Title: Proteome of Enterococcus faecalis OG1RF one hour after dilution into fresh BHI broth (1 to 253 of 507)

Enterococcus faecalis is a gram-positive gut commensal and opportunistic hospital pathogen. Here, overnight cultures of the laboratory strain OG1RF were diluted into fresh brain heart infusion broth and grown statically at 37 °C in air. Cells were collected 1 h after dilution, during lag phase, and their total protein was measured with isobaric tags.

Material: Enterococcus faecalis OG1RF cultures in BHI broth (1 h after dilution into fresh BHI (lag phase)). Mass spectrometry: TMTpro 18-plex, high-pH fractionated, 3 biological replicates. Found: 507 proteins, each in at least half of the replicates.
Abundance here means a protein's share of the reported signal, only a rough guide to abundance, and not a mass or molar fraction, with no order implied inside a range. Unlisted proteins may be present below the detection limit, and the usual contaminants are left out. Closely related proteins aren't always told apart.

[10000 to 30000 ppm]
- adhE (bifunctional acetaldehyde-CoA/alcohol dehydrogenase) [lcl]
- clpB (ATP-dependent chaperone ClpB) [lcl]
- dnaK (molecular chaperone DnaK) [lcl]
- eno (phosphopyruvate hydratase) [lcl]
- fusA (elongation factor G) [lcl]
- groL (chaperonin GroEL) [lcl]
- pflB (formate C-acetyltransferase) [lcl]
- rpoB (DNA-directed RNA polymerase subunit beta) [lcl]
- rpoC (DNA-directed RNA polymerase subunit beta') [lcl]
- tuf (elongation factor Tu) [lcl]

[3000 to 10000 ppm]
- alaS (alanine--tRNA ligase) [lcl]
- arcA (arginine deiminase) [lcl]
- argF (ornithine carbamoyltransferase) [lcl]
- argS (arginine--tRNA ligase) [lcl]
- aroF (3-deoxy-7-phosphoheptulonate synthase) [lcl]
- aspS (aspartate--tRNA ligase) [lcl]
- atpA (F0F1 ATP synthase subunit alpha) [lcl]
- atpD (F0F1 ATP synthase subunit beta) [lcl]
- carB (carbamoyl-phosphate synthase large subunit) [lcl]
- ccpA (catabolite control protein A) [lcl]
- citE (citrate (pro-3S)-lyase subunit beta) [lcl]
- clpX (ATP-dependent Clp protease ATP-binding subunit ClpX) [lcl]
- der (ribosome biogenesis GTPase Der) [lcl]
- ezrA (septation ring formation regulator EzrA) [lcl]
- fabI (enoyl-ACP reductase FabI) [lcl]
- frr (ribosome recycling factor) [lcl]
- ftsA (cell division protein FtsA) [lcl]
- ftsH (ATP-dependent zinc metalloprotease FtsH) [lcl]
- ftsZ (cell division protein FtsZ) [lcl]
- gap (type I glyceraldehyde-3-phosphate dehydrogenase) [lcl]
- gatB (Asp-tRNA(Asn)/Glu-tRNA(Gln) amidotransferase subunit GatB) [lcl]
- glmM (phosphoglucosamine mutase) [lcl]
- glmS (glutamine--fructose-6-phosphate transaminase (isomerizing)) [lcl]
- glnA (type I glutamate--ammonia ligase) [lcl]
- gltX (glutamate--tRNA ligase) [lcl]
- glyS (glycine--tRNA ligase subunit beta) [lcl]
- gndA (NADP-dependent phosphogluconate dehydrogenase) [lcl]
- gpmA (2,3-diphosphoglycerate-dependent phosphoglycerate mutase) [lcl]
- guaA (glutamine-hydrolyzing GMP synthase) [lcl]
- guaB (IMP dehydrogenase) [lcl]
- gyrA (DNA gyrase subunit A) [lcl]
- gyrB (DNA topoisomerase (ATP-hydrolyzing) subunit B) [lcl]
- hslU (ATP-dependent protease ATPase subunit HslU) [lcl]
- ileS (isoleucine--tRNA ligase) [lcl]
- infB (translation initiation factor IF-2) [lcl]
- lcl (valine--tRNA ligase)
- leuS (leucine--tRNA ligase) [lcl]
- liaX (daptomycin-sensing surface protein LiaX) [lcl]
- lpdA (dihydrolipoyl dehydrogenase) [lcl]
- lysS (lysine--tRNA ligase) [lcl]
- metG (methionine--tRNA ligase) [lcl]
- mfd (transcription-repair coupling factor) [lcl]
- nrdE (class 1b ribonucleoside-diphosphate reductase subunit alpha) [lcl]
- nusA (transcription termination factor NusA) [lcl]
- pdhA (pyruvate dehydrogenase (acetyl-transferring) E1 component subunit alpha) [lcl]
- pepF (oligoendopeptidase F) [lcl]
- pfkA (6-phosphofructokinase) [lcl]
- pheT (phenylalanine--tRNA ligase subunit beta) [lcl]
- pnp (polyribonucleotide nucleotidyltransferase) [lcl]
- polA (DNA polymerase I) [lcl]
- pta (phosphate acetyltransferase) [lcl]
- ptsP (phosphoenolpyruvate--protein phosphotransferase) [lcl]
- pyk (pyruvate kinase) [lcl]
- recN (DNA repair protein RecN) [lcl]
- rplA (50S ribosomal protein L1) [lcl]
- rplB (50S ribosomal protein L2) [lcl]
- rplC (50S ribosomal protein L3) [lcl]
- rplE (50S ribosomal protein L5) [lcl]
- rplF (50S ribosomal protein L6) [lcl]
- rplJ (50S ribosomal protein L10) [lcl]
- rplM (50S ribosomal protein L13) [lcl]
- rplN (50S ribosomal protein L14) [lcl]
- rplO (50S ribosomal protein L15) [lcl]
- rplQ (50S ribosomal protein L17) [lcl]
- rplT (50S ribosomal protein L20) [lcl]
- rplV (50S ribosomal protein L22) [lcl]
- rpoD (RNA polymerase sigma factor RpoD) [lcl]
- rpsA (30S ribosomal protein S1) [lcl]
- rpsB (30S ribosomal protein S2) [lcl]
- rpsC (30S ribosomal protein S3) [lcl]
- rpsD (30S ribosomal protein S4) [lcl]
- rpsE (30S ribosomal protein S5) [lcl]
- rpsF (30S ribosomal protein S6) [lcl]
- rpsG (30S ribosomal protein S7) [lcl]
- rpsH (30S ribosomal protein S8) [lcl]
- secA (preprotein translocase subunit SecA) [lcl]
- tdc (tyrosine decarboxylase) [lcl]
- thrS (threonine--tRNA ligase) [lcl]
- tig (trigger factor) [lcl]
- tkt (transketolase) [lcl]
- tpiA (triose-phosphate isomerase) [lcl]
- tsf (translation elongation factor Ts) [lcl]
- typA (translational GTPase TypA) [lcl]
- tyrS (tyrosine--tRNA ligase) [lcl]
- uvrA (excinuclease ABC subunit UvrA) [lcl]
- zwf (glucose-6-phosphate dehydrogenase) [lcl]

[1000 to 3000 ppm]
- accB (acetyl-CoA carboxylase biotin carboxyl carrier protein) [lcl]
- accD (acetyl-CoA carboxylase, carboxyltransferase subunit beta) [lcl]
- ahpC (alkyl hydroperoxide reductase subunit C) [lcl]
- alsS (acetolactate synthase AlsS) [lcl]
- arcC (carbamate kinase) [lcl]
- aroA (3-phosphoshikimate 1-carboxyvinyltransferase) [lcl]
- aroB (3-dehydroquinate synthase) [lcl]
- aroC (chorismate synthase) [lcl]
- asnS (asparagine--tRNA ligase) [lcl]
- atpH (ATP synthase F1 subunit delta) [lcl]
- citF (citrate lyase subunit alpha) [lcl]
- clpP (ATP-dependent Clp endopeptidase proteolytic subunit ClpP) [lcl]
- cls (cardiolipin synthase) [lcl]
- codY (GTP-sensing pleiotropic transcriptional regulator CodY) [lcl]
- cysK (cysteine synthase A) [lcl]
- cysS (cysteine--tRNA ligase) [lcl]
- dcm (DNA (cytosine-5-)-methyltransferase) [lcl]
- deoB (phosphopentomutase) [lcl]
- deoC (deoxyribose-phosphate aldolase) [lcl]
- dhaK (dihydroxyacetone kinase subunit DhaK) [lcl]
- dhaL (dihydroxyacetone kinase subunit DhaL) [lcl]
- divIVA (cell division protein DivIVA) [lcl]
- dltA (D-alanine--poly(phosphoribitol) ligase subunit DltA) [lcl]
- dnaA (chromosomal replication initiator protein DnaA) [lcl]
- dnaJ (molecular chaperone DnaJ) [lcl]
- dnaN (DNA polymerase III subunit beta) [lcl]
- efp (elongation factor P) [lcl]
- era [lcl]
- fabD (ACP S-malonyltransferase) [lcl]
- fabF (beta-ketoacyl-ACP synthase II) [lcl]
- fabG (3-oxoacyl-) [lcl]
- fabZ (3-hydroxyacyl-ACP dehydratase FabZ) [lcl]
- ffh (signal recognition particle protein) [lcl]
- fmt (methionyl-tRNA formyltransferase) [lcl]
- ftsE (cell division ATP-binding protein FtsE) [lcl]
- ftsY (signal recognition particle-docking protein FtsY) [lcl]
- galU (UTP--glucose-1-phosphate uridylyltransferase GalU) [lcl]
- gatA (Asp-tRNA(Asn)/Glu-tRNA(Gln) amidotransferase subunit GatA) [lcl]
- gdhA (NADP-specific glutamate dehydrogenase) [lcl]
- glmU (bifunctional UDP-N-acetylglucosamine diphosphorylase/glucosamine-1-phosphate N-acetyltransferase GlmU) [lcl]
- glyA (serine hydroxymethyltransferase) [lcl]
- glyQ (glycine--tRNA ligase subunit alpha) [lcl]
- gpsB (cell division regulator GpsB) [lcl]
- greA (transcription elongation factor GreA) [lcl]
- groES (co-chaperone GroES) [lcl]
- grpE (nucleotide exchange factor GrpE) [lcl]
- gshAB (bifunctional glutamate--cysteine ligase/glutathione synthetase) [lcl]
- guaC (GMP reductase) [lcl]
- hisS (histidine--tRNA ligase) [lcl]
- hprK (HPr(Ser) kinase/phosphatase) [lcl]
- hslO (Hsp33 family molecular chaperone HslO) [lcl]
- infC (translation initiation factor IF-3) [lcl]
- ireK (serine/threonine protein kinase IreK) [lcl]
- lepA (translation elongation factor 4) [lcl]
- lepB (signal peptidase I) [lcl]
- ligA (NAD-dependent DNA ligase LigA) [lcl]
- manA (mannose-6-phosphate isomerase, class I) [lcl]
- menB (1,4-dihydroxy-2-naphthoyl-CoA synthase) [lcl]
- metK (methionine adenosyltransferase) [lcl]
- mgtA (magnesium-translocating P-type ATPase) [lcl]
- mnmA (tRNA 2-thiouridine(34) synthase MnmA) [lcl]
- mnmE (tRNA uridine-5-carboxymethylaminomethyl(34) synthesis GTPase MnmE) [lcl]
- mnmG (tRNA uridine-5-carboxymethylaminomethyl(34) synthesis enzyme MnmG) [lcl]
- murA (UDP-N-acetylglucosamine 1-carboxyvinyltransferase) [lcl]
- murB (UDP-N-acetylmuramate dehydrogenase) [lcl]
- murC (UDP-N-acetylmuramate--L-alanine ligase) [lcl]
- murD (UDP-N-acetylmuramoyl-L-alanine--D-glutamate ligase) [lcl]
- murF (UDP-N-acetylmuramoyl-tripeptide--D-alanyl-D-alanine ligase) [lcl]
- murG (undecaprenyldiphospho-muramoylpentapeptide beta-N-acetylglucosaminyltransferase) [lcl]
- mutS (DNA mismatch repair protein MutS) [lcl]
- nadE (ammonia-dependent NAD(+) synthetase) [lcl]
- nagA (N-acetylglucosamine-6-phosphate deacetylase) [lcl]
- nagE (N-acetylglucosamine-specific PTS transporter subunit IIBC) [lcl]
- nifJ (pyruvate:ferredoxin (flavodoxin) oxidoreductase) [lcl]
- nrdD (anaerobic ribonucleoside-triphosphate reductase) [lcl]
- nrdF (class 1b ribonucleoside-diphosphate reductase subunit beta) [lcl]
- nusB (transcription antitermination factor NusB) [lcl]
- nusG (transcription termination/antitermination protein NusG) [lcl]
- obgE [lcl]
- opp1A (oligopeptide ABC transporter substrate-binding protein Opp1A) [lcl]
- opp1D (oligopeptide ABC transporter ATP-binding protein Opp1D) [lcl]
- opp1F (oligopeptide ABC transporter ATP-binding protein Opp1F) [lcl]
- opp2A (oligopeptide ABC transporter substrate-binding protein Opp2A) [lcl]
- parC (DNA topoisomerase IV subunit A) [lcl]
- parE (DNA topoisomerase IV subunit B) [lcl]
- pcrA (DNA helicase PcrA) [lcl]
- pepA (glutamyl aminopeptidase) [lcl]
- pepT (peptidase T) [lcl]
- pepV (dipeptidase PepV) [lcl]
- pfkB (1-phosphofructokinase) [lcl]
- pflA (pyruvate formate-lyase-activating protein) [lcl]
- pgmB (beta-phosphoglucomutase) [lcl]
- pheS (phenylalanine--tRNA ligase subunit alpha) [lcl]
- phoU (phosphate signaling complex protein PhoU) [lcl]
- plsX (phosphate acyltransferase PlsX) [lcl]
- prfA (peptide chain release factor 1) [lcl]
- proC (pyrroline-5-carboxylate reductase) [lcl]
- pstB (phosphate ABC transporter ATP-binding protein PstB) [lcl]
- purB (adenylosuccinate lyase) [lcl]
- pyrE (orotate phosphoribosyltransferase) [lcl]
- pyrH (UMP kinase) [lcl]
- pyrR (bifunctional pyr operon transcriptional regulator/uracil phosphoribosyltransferase PyrR) [lcl]
- queA (tRNA preQ1(34) S-adenosylmethionine ribosyltransferase-isomerase QueA) [lcl]
- raiA (ribosome-associated translation inhibitor RaiA) [lcl]
- rapZ (RNase adapter RapZ) [lcl]
- recA (recombinase RecA) [lcl]
- rfbB (dTDP-glucose 4,6-dehydratase) [lcl]
- rfbC (dTDP-4-dehydrorhamnose 3,5-epimerase) [lcl]
- rlmD (23S rRNA (uracil(1939)-C(5))-methyltransferase RlmD) [lcl]
- rnr (ribonuclease R) [lcl]
- rny (ribonuclease Y) [lcl]
- rph (ribonuclease PH) [lcl]
- rpiA (ribose-5-phosphate isomerase RpiA) [lcl]
- rplD (50S ribosomal protein L4) [lcl]
- rplI (50S ribosomal protein L9) [lcl]
- rplK (50S ribosomal protein L11) [lcl]
- rplL (50S ribosomal protein L7/L12) [lcl]
- rplP (50S ribosomal protein L16) [lcl]
- rplR (50S ribosomal protein L18) [lcl]
- rplS (50S ribosomal protein L19) [lcl]
- rplU (50S ribosomal protein L21) [lcl]
- rpmA (50S ribosomal protein L27) [lcl]
- rpmB (50S ribosomal protein L28) [lcl]
- rpmC (50S ribosomal protein L29) [lcl]
- rpmD (50S ribosomal protein L30) [lcl]
- rpmI (50S ribosomal protein L35) [lcl]
- rpsI (30S ribosomal protein S9) [lcl]
- rpsJ (30S ribosomal protein S10) [lcl]
- rpsK (30S ribosomal protein S11) [lcl]
- rpsL (30S ribosomal protein S12) [lcl]
- rpsM (30S ribosomal protein S13) [lcl]
- rpsO (30S ribosomal protein S15) [lcl]
- rpsP (30S ribosomal protein S16) [lcl]
- rpsQ (30S ribosomal protein S17) [lcl]
- rpsR (30S ribosomal protein S18) [lcl]
- rpsT (30S ribosomal protein S20) [lcl]
- rseP (RIP metalloprotease RseP) [lcl]
- serS (serine--tRNA ligase) [lcl]
- smc (chromosome segregation protein SMC) [lcl]
- ssb (single-stranded DNA-binding protein) [lcl]
- sufB (Fe-S cluster assembly protein SufB) [lcl]
- sufC (Fe-S cluster assembly ATPase SufC) [lcl]
- sufD (Fe-S cluster assembly protein SufD) [lcl]
- thiI (tRNA uracil 4-sulfurtransferase ThiI) [lcl]
- thrC (threonine synthase) [lcl]
- trmFO (FADH(2)-oxidizing methylenetetrahydrofolate--tRNA-(uracil(54)-C(5))-methyltransferase TrmFO) [lcl]
- trpS (tryptophan--tRNA ligase) [lcl]
- trxA (thioredoxin) [lcl]
- trxB (thioredoxin-disulfide reductase) [lcl]
- upp (uracil phosphoribosyltransferase) [lcl]
- uvrB (excinuclease ABC subunit UvrB) [lcl]
- uvrC (excinuclease ABC subunit UvrC) [lcl]
- ychF (redox-regulated ATPase YchF) [lcl]
- yidA (sugar-phosphatase) [lcl]
- yqeH (ribosome biogenesis GTPase YqeH) [lcl]
- yqeK (bis(5'-nucleosyl)-tetraphosphatase (symmetrical) YqeK) [lcl]
- yycF (response regulator YycF) [lcl]

The most abundant proteins are chaperones (DnaK, GroEL, ClpB, trigger factor), translation factors (EF-Tu, EF-G) and fermentative and glycolytic enzymes such as formate acetyltransferase PflB, AdhE, enolase and glyceraldehyde-3-phosphate dehydrogenase, as expected for a fermentative lactic acid bacterium. The arginine deiminase pathway enzymes ArcA and ArgF are also prominent. Cells this soon after dilution may still carry features of the overnight stationary-phase culture.